Protein SHQ1 (SHQ1), Saccharomyces cerevisiae

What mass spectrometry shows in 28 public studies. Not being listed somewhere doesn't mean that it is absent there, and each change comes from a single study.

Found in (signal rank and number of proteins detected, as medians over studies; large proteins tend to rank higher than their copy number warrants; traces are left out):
cultured cells  rank 2000 of 3700 (27 studies, middle half 1900 to 2500)

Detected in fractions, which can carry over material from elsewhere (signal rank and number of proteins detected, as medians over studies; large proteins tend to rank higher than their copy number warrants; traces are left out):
cultured cells, chromatin  rank 1300 of 4600 (1 study)

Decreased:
wild-type Saccharomyces cerevisiae cells grown in SCD medium; tunicamycin (4 h) vs untreated: 1.8-fold (n=4)
whole-cell homogenate of Saccharomyces cerevisiae (strain SSY122) cells grown in SCD medium; 2 ug/ml tunicamycin (3 h) vs untreated: 2.4-fold (n=3)